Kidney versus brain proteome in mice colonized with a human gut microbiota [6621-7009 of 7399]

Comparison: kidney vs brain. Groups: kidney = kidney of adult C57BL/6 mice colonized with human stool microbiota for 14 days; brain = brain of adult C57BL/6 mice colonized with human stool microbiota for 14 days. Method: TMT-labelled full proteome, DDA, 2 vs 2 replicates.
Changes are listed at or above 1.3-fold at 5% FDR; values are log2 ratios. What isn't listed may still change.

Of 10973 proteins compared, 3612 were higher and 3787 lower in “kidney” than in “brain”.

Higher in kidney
- Itga2, Integrin alpha-2: +0.5
- Cog4, Conserved oligomeric Golgi complex subunit 4: +0.5
- Herpud1, Homocysteine-responsive endoplasmic reticulum-resident ubiquitin-like domain member 1 protein: +0.5
- Clcn5, H(+)/Cl(-) exchange transporter 5: +0.5
- Rpl36, Large ribosomal subunit protein eL36: +0.5
- Atp5pd, ATP synthase peripheral stalk subunit d, mitochondrial: +0.5
- Fem1b, Protein fem-1 homolog B: +0.5
- Spg11, Spatacsin: +0.5
- Dars2, Aspartate--tRNA ligase, mitochondrial: +0.5
- Riok2, Serine/threonine-protein kinase RIO2: +0.5
- Fndc3a, Fibronectin type-III domain-containing protein 3A: +0.5
- Ndufa8, NADH dehydrogenase [ubiquinone] 1 alpha subcomplex subunit 8: +0.5
- Ap3m1, AP-3 complex subunit mu-1: +0.5
- Tmf1, TATA element modulatory factor: +0.4
- Sirt1, NAD-dependent protein deacetylase sirtuin-1: +0.4
- Zg16, Zymogen granule membrane protein 16: +0.4
- Rrm1, Ribonucleoside-diphosphate reductase large subunit: +0.4
- Golga1, Golgin subfamily A member 1: +0.4
- F830016B08Rik, Interferon-gamma-inducible GTPase Ifgga4 protein: +0.4
- Selenoo, Protein adenylyltransferase SelO, mitochondrial: +0.4
- Pdlim3, PDZ and LIM domain protein 3: +0.4
- Tlr2, Toll-like receptor 2: +0.4
- Znf768, Zinc finger protein 768: +0.4
- Fxyd5, FXYD domain-containing ion transport regulator 5: +0.4
- Nop16, Nucleolar protein 16: +0.4
- Ccdc102a, Coiled-coil domain-containing protein 102A: +0.4
- Prkaa1, 5'-AMP-activated protein kinase catalytic subunit alpha-1: +0.4
- Ndufa9, NADH dehydrogenase [ubiquinone] 1 alpha subcomplex subunit 9, mitochondrial: +0.4
- Vps25, Vacuolar protein-sorting-associated protein 25: +0.4
- Emc2, ER membrane protein complex subunit 2: +0.4
- Atp5f1e, ATP synthase F(1) complex subunit epsilon, mitochondrial: +0.4
- St8sia1, Alpha-N-acetylneuraminide alpha-2,8-sialyltransferase: +0.4
- Thoc3, THO complex subunit 3: +0.4
- Stt3b, Dolichyl-diphosphooligosaccharide--protein glycosyltransferase subunit STT3B: +0.4
- Cib1, Calcium and integrin-binding protein 1: +0.4
- Gjb1, Gap junction beta-1 protein: +0.4
- Spout1, 28S rRNA (uridine-N(3))-methyltransferase: +0.4
- Cyp4f15, Cytochrome P450 CYP4F15: +0.4
- Accs, 1-aminocyclopropane-1-carboxylate synthase-like protein 1: +0.4
- Aebp1, Adipocyte enhancer-binding protein 1: +0.4
- Rras, Ras-related protein R-Ras: +0.4
- Alkbh5, RNA demethylase ALKBH5: +0.4
- Themis2, Protein THEMIS2: +0.4
- Mtnd4, NADH-ubiquinone oxidoreductase chain 4: +0.4
- Rgp1, RAB6A-GEF complex partner protein 2: +0.4
- Smug1, Single-strand selective monofunctional uracil DNA glycosylase: +0.4
- Hdac7, Histone deacetylase 7: +0.4
- Ehmt1, Histone-lysine N-methyltransferase EHMT1: +0.4
- Cep57, Centrosomal protein of 57 kDa: +0.4
- Hax1, HCLS1-associated protein X-1: +0.4
- Podxl2, Podocalyxin-like protein 2: +0.4
- Rnaseh2a, Ribonuclease H2 subunit A: +0.4
- Mlx, Max-like protein X: +0.4
- Lig3, DNA ligase 3: +0.4
- Lrrk1, Leucine-rich repeat serine/threonine-protein kinase 1: +0.4
- Xpa, DNA repair protein complementing XP-A cells homolog: +0.4
- Commd3, COMM domain-containing protein 3: +0.4
- Ankrd44, Serine/threonine-protein phosphatase 6 regulatory ankyrin repeat subunit B: +0.4
- Cope, Coatomer subunit epsilon: +0.4
- Fdxr, NADPH:adrenodoxin oxidoreductase, mitochondrial: +0.4
- Mecr, Enoyl-[acyl-carrier-protein] reductase, mitochondrial: +0.4
- Slco2b1, Solute carrier organic anion transporter family member 2B1: +0.4
- Zfc3h1, Zinc finger, C3H1-type-containing: +0.4
- Nhp2, H/ACA ribonucleoprotein complex subunit 2: +0.4
- Commd6, COMM domain-containing protein 6: +0.4
- C8b, Complement component C8 beta chain: +0.4
- Fkbp7, Peptidyl-prolyl cis-trans isomerase FKBP7: +0.4
- Mrpl2, Large ribosomal subunit protein uL2m: +0.4
- Pak4, Serine/threonine-protein kinase PAK 4: +0.4
- Ccdc8, Coiled-coil domain-containing protein 8 homolog: +0.4
- Yipf5, Protein YIPF5: +0.4
- Pdgfrb, Platelet-derived growth factor receptor beta: +0.4
- Lsg1, Large subunit GTPase 1 homolog: +0.4
- Uimc1, BRCA1-A complex subunit RAP80: +0.4
- Utp14a, U3 small nucleolar RNA-associated protein 14 homolog A: +0.4
- Ascc3, Activating signal cointegrator 1 complex subunit 3: +0.4
- Abca9, ATP-binding cassette sub-family A member 9: +0.4
- Cep89, Centrosomal protein of 89 kDa: +0.4
- Sema4b, Semaphorin-4B: +0.4
- Eif3c, Eukaryotic translation initiation factor 3 subunit C: +0.4
- Aldh7a1, Alpha-aminoadipic semialdehyde dehydrogenase: +0.4
- Calb1, Calbindin: +0.4
- Tspan31, Tetraspanin-31: +0.4
- Fis1, Mitochondrial fission 1 protein: +0.4
- Surf1, Surfeit locus protein 1: +0.4
- Max, Protein max: +0.4
- Rnh1, Ribonuclease inhibitor: +0.4
- Mrnip, MRN complex-interacting protein: +0.4
- Ndufs6, NADH dehydrogenase [ubiquinone] iron-sulfur protein 6, mitochondrial: +0.4
- Akap9, A-kinase anchor protein 9: +0.4
- Pkp2, Plakophilin-2: +0.4
- Srpk1, SRSF protein kinase 1: +0.4
- Gys1, Glycogen [starch] synthase, muscle: +0.4
- Eif3k, Eukaryotic translation initiation factor 3 subunit K: +0.4
- Psmb8, Proteasome subunit beta type-8: +0.4
- Rab8a, Ras-related protein Rab-8A: +0.4
- Ptprf, Receptor-type tyrosine-protein phosphatase F: +0.4
- Pitpnb, Phosphatidylinositol transfer protein beta isoform: +0.4
- Iigp1, Interferon-inducible GTPase 1: +0.4
- Golga2, Golgin subfamily A member 2: +0.4
- Immt, MICOS complex subunit Mic60: +0.4
- Uxs1, UDP-glucuronic acid decarboxylase 1: +0.4
- Noa1, Nitric oxide-associated protein 1: +0.4
- Irf6, Interferon regulatory factor 6: +0.4
- Hnrnpab, Heterogeneous nuclear ribonucleoprotein A/B: +0.4
- Lrrc61, Leucine-rich repeat-containing protein 61: +0.4
- Zdhhc6, Palmitoyltransferase ZDHHC6: +0.4
- Lage3, EKC/KEOPS complex subunit Lage3: +0.4
- Nanos1, Nanos homolog 1: +0.4
- Bco1, Beta,beta-carotene 15,15'-dioxygenase: +0.4
- Cox10, Protoheme IX farnesyltransferase, mitochondrial: +0.4
- Qtrt2, Queuine tRNA-ribosyltransferase accessory subunit 2: +0.4
- Dnajb11, DnaJ homolog subfamily B member 11: +0.4
- Ndst1, Bifunctional heparan sulfate N-deacetylase/N-sulfotransferase 1: +0.4
- Clcc1, Chloride channel CLIC-like protein 1: +0.4
- Abcf1, ATP-binding cassette sub-family F member 1: +0.4
- Ddx56, Probable ATP-dependent RNA helicase DDX56: +0.4
- Snx17, Sorting nexin-17: +0.4
- Zbtb41, Zinc finger and BTB domain-containing protein 41: +0.4
- Gbp9, Guanylate-binding protein 9: +0.4
- Peli2, E3 ubiquitin-protein ligase pellino homolog 2: +0.4
- Cxxc5, CXXC-type zinc finger protein 5: +0.4
- Rmnd1, Required for meiotic nuclear division protein 1 homolog: +0.4
- Sergef, Secretion-regulating guanine nucleotide exchange factor: +0.4
- Gbf1, Golgi-specific brefeldin A-resistance guanine nucleotide exchange factor 1: +0.4
- Arhgef15, Rho guanine nucleotide exchange factor 15: +0.4
- Gtf3c3, General transcription factor IIIC, polypeptide 3: +0.4
- Isg20l2, Interferon-stimulated 20 kDa exonuclease-like 2: +0.4
- Zng1, Zinc-regulated GTPase metalloprotein activator 1: +0.4
- Anxa5, Annexin A5: +0.4
- Rps21, Small ribosomal subunit protein eS21: +0.4
- Gar1, H/ACA ribonucleoprotein complex subunit 1: +0.4
- Zfyve21, Zinc finger FYVE domain-containing protein 21: +0.4
- Rpp40, Ribonuclease P protein subunit p40: +0.4
- Macrod1, ADP-ribose glycohydrolase MACROD1: +0.4
- Cped1, Cadherin-like and PC-esterase domain-containing 1: +0.4
- Atp5f1c, ATP synthase F(1) complex subunit gamma, mitochondrial: +0.4
- Cyp27a1, Sterol 26-hydroxylase, mitochondrial: +0.4
- Echdc1, Ethylmalonyl-CoA decarboxylase: +0.4
- Siae, Sialate O-acetylesterase: +0.4
- Polr1e, DNA-directed RNA polymerase I subunit RPA49: +0.4
- Tars2, Threonine--tRNA ligase, mitochondrial: +0.4
- Mdh1, Malate dehydrogenase, cytoplasmic: +0.4
- Hs6st2, Heparan-sulfate 6-O-sulfotransferase 2: +0.4
- Atp5me, ATP synthase F(0) complex subunit e, mitochondrial: +0.4
- Rrs1, Ribosome biogenesis regulatory protein homolog: +0.4
- Pcmtd2, Protein-L-isoaspartate O-methyltransferase domain-containing protein 2: +0.4
- Dhx29, ATP-dependent RNA helicase DHX29: +0.4
- Ddx49, Probable ATP-dependent RNA helicase DDX49: +0.4
- Trnau1ap, tRNA selenocysteine 1-associated protein 1: +0.4
- Dok2, Docking protein 2: +0.4
- Znf22, Zinc finger protein 22: +0.4
- Sco1, Protein SCO1 homolog, mitochondrial: +0.4
- Agpat3, 1-acyl-sn-glycerol-3-phosphate acyltransferase gamma: +0.4
- Eif2ak3, Eukaryotic translation initiation factor 2-alpha kinase 3: +0.4
- Zbtb4, Zinc finger and BTB domain-containing protein 4: +0.4
- Lrrc42, Leucine-rich repeat-containing protein 42: +0.4
- Syde2, Synapse defective 1, Rho GTPase, homolog 2 (C. elegans): +0.4
- Pias1, E3 SUMO-protein ligase PIAS1: +0.4
- Alg12, Dol-P-Man:Man(7)GlcNAc(2)-PP-Dol alpha-1,6-mannosyltransferase: +0.4
- Eif2s1, Eukaryotic translation initiation factor 2 subunit 1: +0.4
- Calcrl, Calcitonin gene-related peptide type 1 receptor: +0.4
- Mlh1, DNA mismatch repair protein Mlh1: +0.4
- Rps14, Small ribosomal subunit protein uS11: +0.4
- Ufl1, E3 UFM1-protein ligase 1: +0.4
- Cisd1, CDGSH iron-sulfur domain-containing protein 1: +0.4
- Sdhaf4, Succinate dehydrogenase assembly factor 4, mitochondrial: +0.4
- Tm2d3, TM2 domain-containing protein 3: +0.4
- Slc38a7, Sodium-coupled neutral amino acid transporter 7: +0.4
- Eif3b, Eukaryotic translation initiation factor 3 subunit B: +0.4
- Elac2, Zinc phosphodiesterase ELAC protein 2: +0.4
- Nktr, NK-tumor recognition protein: +0.4
- Efemp2, EGF-containing fibulin-like extracellular matrix protein 2: +0.4
- Dkc1, H/ACA ribonucleoprotein complex subunit DKC1: +0.4
- Rb1, Retinoblastoma-associated protein: +0.4
- Noc4l, Nucleolar complex protein 4 homolog: +0.4
- Vav2, Guanine nucleotide exchange factor VAV2: +0.4
- Tm9sf1, Transmembrane 9 superfamily member 1: +0.4
- Gpr108, Protein GPR108: +0.4
- Srprb, Signal recognition particle receptor subunit beta: +0.4
- Wwc2, Protein WWC2: +0.4
- Rock1, Rho-associated protein kinase 1: +0.4
- Tor1a, Torsin-1A: +0.4
- Rpl15, Large ribosomal subunit protein eL15: +0.4
- Zpr1, Zinc finger protein ZPR1: +0.4
- Klhl9, Kelch-like protein 9: +0.4
- Kansl1, KAT8 regulatory NSL complex subunit 1: +0.4
- Dpf2, Zinc finger protein ubi-d4: +0.4
- Fbrs, Probable fibrosin-1: +0.4
- Nup153, Nuclear pore complex protein Nup153: +0.4
- Wdr91, WD repeat-containing protein 91: +0.4
- Zfand1, AN1-type zinc finger protein 1: +0.4
- Eif3l, Eukaryotic translation initiation factor 3 subunit L: +0.4
- Riok1, Serine/threonine-protein kinase RIO1: +0.4

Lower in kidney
- Eipr1, EARP and GARP complex-interacting protein 1: -0.5
- Ube2m, NEDD8-conjugating enzyme Ubc12: -0.5
- Fyttd1, UAP56-interacting factor: -0.5
- Gtf2e1, General transcription factor IIE subunit 1: -0.5
- Tesk1, Dual specificity testis-specific protein kinase 1: -0.5
- Mtpn, Myotrophin: -0.5
- Btbd9, BTB/POZ domain-containing protein 9: -0.5
- Lrrc8a, Volume-regulated anion channel subunit LRRC8A: -0.5
- Slc27a4, Long-chain fatty acid transport protein 4: -0.5
- Rcor3, REST corepressor 3: -0.5
- Smc6, Structural maintenance of chromosomes protein 6: -0.5
- Scarb1, Scavenger receptor class B member 1: -0.5
- Cmtr1, Cap-specific mRNA (nucleoside-2'-O-)-methyltransferase 1: -0.5
- Trex1, Three-prime repair exonuclease 1: -0.5
- Fbxl20, F-box/LRR-repeat protein 20: -0.5
- Znf276, Zinc finger protein 276: -0.5
- Ppia, Peptidyl-prolyl cis-trans isomerase A: -0.5
- Rab24, Ras-related protein Rab-24: -0.5
- Phlda1, Pleckstrin homology-like domain family A member 1: -0.5
- Shprh, E3 ubiquitin-protein ligase SHPRH: -0.5
- Crkl, Crk-like protein: -0.5
- Mxra7, Matrix-remodeling-associated protein 7: -0.5
- Slk, STE20-like serine/threonine-protein kinase: -0.5
- H1-5, Histone H1.5: -0.5
- Axin1, Axin-1: -0.5
- Nap1l1, Nucleosome assembly protein 1-like 1: -0.5
- Exoc2, Exocyst complex component 2: -0.5
- Plekhg5, Pleckstrin homology domain-containing family G member 5: -0.5
- Pde9a, High affinity cGMP-specific 3',5'-cyclic phosphodiesterase 9A: -0.5
- Lrrc14, Leucine-rich repeat-containing protein 14: -0.5
- Habp4, Intracellular hyaluronan-binding protein 4: -0.5
- Bola2, BolA-like protein 2: -0.5
- Ttc27, Tetratricopeptide repeat protein 27: -0.5
- Fam222b, Protein FAM222B: -0.5
- Myl6b, Myosin light chain 6B: -0.5
- Cdk20, Cyclin-dependent kinase 20: -0.5
- Pank2, Pantothenate kinase 2, mitochondrial: -0.5
- Cyfip1, Cytoplasmic FMR1-interacting protein 1: -0.5
- Nfat5, Nuclear factor of activated T-cells 5: -0.5
- Fam118a, Protein FAM118A: -0.5
- Guk1, Guanylate kinase: -0.5
- Plpp6, Polyisoprenoid diphosphate/phosphate phosphohydrolase PLPP6: -0.5
- Smyd5, Protein-lysine N-trimethyltransferase SMYD5: -0.5
- Uhrf1bp1, UHRF1 (ICBP90)-binding protein 1: -0.5
- Rc3h2, Roquin-2: -0.5
- Ythdc2, 3'-5' RNA helicase YTHDC2: -0.5
- Stk38l, Serine/threonine-protein kinase 38-like: -0.5
- Mid2, Probable E3 ubiquitin-protein ligase MID2: -0.5
- Pck2, Phosphoenolpyruvate carboxykinase [GTP], mitochondrial: -0.5
- Prrc2b, Protein PRRC2B: -0.5
- Dcun1d2, DCN1-like protein 2: -0.5
- Tubb1, Tubulin beta-1 chain: -0.5
- Erp27, Endoplasmic reticulum resident protein 27: -0.5
- Castor2, Cytosolic arginine sensor for mTORC1 subunit 2: -0.5
- Osbpl2, Oxysterol-binding protein-related protein 2: -0.5
- Sh3bgrl, Adapter Sh3bgrl: -0.5
- Vwa1, von Willebrand factor A domain-containing protein 1: -0.5
- Rpl22l1, Ribosomal protein eL22-like 1: -0.5
- Chtop, Chromatin target of PRMT1 protein: -0.5
- Sin3b, Paired amphipathic helix protein Sin3b: -0.5
- Sox5, Transcription factor SOX-5: -0.5
- Gramd4, GRAM domain-containing protein 4: -0.5
- Jak2, Tyrosine-protein kinase JAK2: -0.5
- Sorcs1, VPS10 domain-containing receptor SorCS1: -0.5
- Hk3, Hexokinase-3: -0.5
- Dapk3, Death-associated protein kinase 3: -0.5
- Akr1c20, Akr1c20 protein: -0.5
- Ubr1, E3 ubiquitin-protein ligase UBR1: -0.5
- Atp6v1e1, V-type proton ATPase subunit E 1: -0.5
- Usp53, Ubiquitin carboxyl-terminal hydrolase 53: -0.5
- Asphd1, Aspartate beta-hydroxylase domain-containing protein 1: -0.5
- Chst15, Carbohydrate sulfotransferase 15: -0.5
- Pkp4, Plakophilin-4: -0.5
- Plekho2, Pleckstrin homology domain-containing family O member 2: -0.5
- Fbxl17, F-box/LRR-repeat protein 17: -0.5
- Gak, Cyclin-G-associated kinase: -0.5
- Pgap1, GPI inositol-deacylase: -0.5
- Rgma, Repulsive guidance molecule A: -0.5
- Cdkl2, Cyclin-dependent kinase-like 2: -0.5
- Ptdss1, Phosphatidylserine synthase 1: -0.5
- Vti1b, Vesicle transport through interaction with t-SNAREs homolog 1B: -0.5
- Gemin8, Gem-associated protein 8: -0.5
- Aqp8, Aquaporin-8: -0.5
- Abl1, Tyrosine-protein kinase ABL1: -0.5
- Uba6, Ubiquitin-like modifier-activating enzyme 6: -0.5
- Ube2d3, Ubiquitin-conjugating enzyme E2 D3: -0.5
- Chd8, Chromodomain-helicase-DNA-binding protein 8: -0.5
- Vdac2, Non-selective voltage-gated ion channel VDAC2: -0.5
- Actg1, Actin, cytoplasmic 2: -0.5
- Slc6a15, Sodium-dependent neutral amino acid transporter B(0)AT2: -0.5
- Mast4, Microtubule-associated serine/threonine-protein kinase 4: -0.5
- Ube2z, Ubiquitin-conjugating enzyme E2 Z: -0.5
- Arhgap5, Rho GTPase-activating protein 5: -0.5
- Trpm4, Transient receptor potential cation channel subfamily M member 4: -0.5
- Ptk2, Focal adhesion kinase 1: -0.5
- Ccar2, Cell cycle and apoptosis regulator protein 2: -0.5
- Pltp, Phospholipid transfer protein: -0.5
- Tbc1d25, TBC1 domain family member 25: -0.5
- Nisch, Nischarin: -0.5
- Cbx5, Chromobox protein homolog 5: -0.5
- Bbs4, BBSome complex member BBS4: -0.5
- Hddc2, 5'-deoxynucleotidase HDDC2: -0.5
- Fbxo31, F-box only protein 31: -0.5
- Yeats4, YEATS domain-containing protein 4: -0.5
- Wars1, Tryptophan--tRNA ligase, cytoplasmic: -0.5
- Ddx55, ATP-dependent RNA helicase DDX55: -0.5
- Meis2, Homeobox protein Meis2: -0.5
- Mtss1, Protein MTSS 1: -0.5
- Bbs1, BBSome complex member BBS1: -0.5
- Tmem160, Transmembrane protein 160: -0.5
- Gsta4, Glutathione S-transferase A4: -0.5
- Brd3, Bromodomain-containing protein 3: -0.5
- Pygl, Glycogen phosphorylase, liver form: -0.5
- Dcun1d3, DCN1-like protein 3: -0.5
- Tmed6, Transmembrane emp24 domain-containing protein 6: -0.5
- Cttn, Src substrate cortactin: -0.5
- Tbc1d15, TBC1 domain family member 15: -0.5
- Pfdn1, Prefoldin subunit 1: -0.5
- Cmas, N-acylneuraminate cytidylyltransferase: -0.5
- Arpc2, Actin-related protein 2/3 complex subunit 2: -0.5
- Rpusd2, Pseudouridylate synthase RPUSD2: -0.5
- Camsap3, Calmodulin-regulated spectrin-associated protein 3: -0.5
- Ccdc97, Coiled-coil domain-containing protein 97: -0.5
- Srsf7, Serine/arginine-rich splicing factor 7: -0.5
- Aldoart2, Fructose-bisphosphate aldolase: -0.5
- Cx3cl1, Fractalkine: -0.5
- Pdcl, Phosducin-like protein: -0.5
- Pals2, Protein PALS2: -0.5
- Prrc2a, Protein PRRC2A: -0.5
- Fam3c, Protein FAM3C: -0.5
- Sdk1, Protein sidekick-1: -0.5
- Fnip1, Folliculin-interacting protein 1: -0.5
- Pfdn2, Prefoldin subunit 2: -0.5
- Gapdh, Glyceraldehyde-3-phosphate dehydrogenase: -0.5
- Higd1a, HIG1 domain family member 1A, mitochondrial: -0.5
- Rnf216, E3 ubiquitin-protein ligase RNF216: -0.5
- Itgb2, Integrin beta-2: -0.5
- Plekhm2, Pleckstrin homology domain-containing family M member 2: -0.5
- Btbd7, BTB/POZ domain-containing protein 7: -0.5
- Ttc8, Tetratricopeptide repeat protein 8: -0.5
- Uprt, Uracil phosphoribosyltransferase homolog: -0.5
- Tcerg1, Transcription elongation regulator 1: -0.5
- Cuta, Protein CutA: -0.5
- Tnfaip8l1, Tumor necrosis factor alpha-induced protein 8-like protein 1: -0.5
- Mrc1, Macrophage mannose receptor 1: -0.5
- Slc14a1, Urea transporter 1: -0.5
- Rcc2, Protein RCC2: -0.5
- Igsf3, Immunoglobulin superfamily member 3: -0.5
- Ube4b, Ubiquitin conjugation factor E4 B: -0.5
- Ptpn18, Tyrosine-protein phosphatase non-receptor type 18: -0.5
- Rnf166, E3 ubiquitin-protein ligase RNF166: -0.5
- Cfap97, Cilia- and flagella-associated protein 97: -0.5
- Chic2, Cysteine-rich hydrophobic domain-containing protein 2: -0.5
- Ralgapb, Ral GTPase-activating protein subunit beta: -0.5
- Bcap29, B-cell receptor-associated protein 29: -0.5
- Cyp2c69, Cytochrome P450, family 2, subfamily c, polypeptide 69: -0.5
- Mbd3, Methyl-CpG-binding domain protein 3: -0.5
- Cntnap5a, Contactin-associated protein like 5-1: -0.5
- Srsf4, Serine/arginine-rich splicing factor 4: -0.5
- Syf2, Pre-mRNA-splicing factor SYF2: -0.5
- Cep164, Centrosomal protein of 164 kDa: -0.5
- Rbm12b1, RNA-binding protein 12B-A: -0.5
- Phf14, PHD finger protein 14: -0.5
- Arl6ip4, ADP-ribosylation factor-like protein 6-interacting protein 4: -0.5
- Vps35, Vacuolar protein sorting-associated protein 35: -0.5
- Cfap20, Cilia- and flagella-associated protein 20: -0.5
- Cul1, Cullin-1: -0.5
- Neu3, Sialidase-3: -0.5
- Slit2, Slit homolog 2 protein: -0.5
- Atl2, Atlastin-2: -0.5
- Apol8, Apolipoprotein L 8: -0.5
- Fam210a, Protein FAM210A: -0.5
- Sp3, Transcription factor Sp3: -0.5
- Ube2f, NEDD8-conjugating enzyme UBE2F: -0.5
- Actb, Actin, cytoplasmic 1: -0.5
- Gmeb2, Glucocorticoid modulatory element-binding protein 2: -0.5
- Alk, ALK tyrosine kinase receptor: -0.5
- Ranbp3, Ran-binding protein 3: -0.5
- Cacng3, Voltage-dependent calcium channel gamma-3 subunit: -0.5
- Heca, Hdc homolog, cell cycle regulator: -0.5
- Nhlrc1, E3 ubiquitin-protein ligase NHLRC1: -0.5
- Wdr19, WD repeat-containing protein 19: -0.5
- Syt10, Synaptotagmin-10: -0.5
- Morc2a, ATPase MORC2A: -0.5
- Mapkap1, Target of rapamycin complex 2 subunit MAPKAP1: -0.5
- Adra1a, Alpha-1A adrenergic receptor: -0.5
- Tyw5, tRNA wybutosine-synthesizing protein 5: -0.5
- Cbx4, E3 SUMO-protein ligase CBX4: -0.5
- Uba5, Ubiquitin-like modifier-activating enzyme 5: -0.5
- Atrnl1, Attractin-like protein 1: -0.5
- Sap130, Histone deacetylase complex subunit SAP130: -0.5
- Ubp1, Upstream-binding protein 1: -0.5
- Cul4b, Cullin-4B: -0.5
- Add3, Gamma-adducin: -0.5
- Crebbp, Histone lysine acetyltransferase CREBBP: -0.5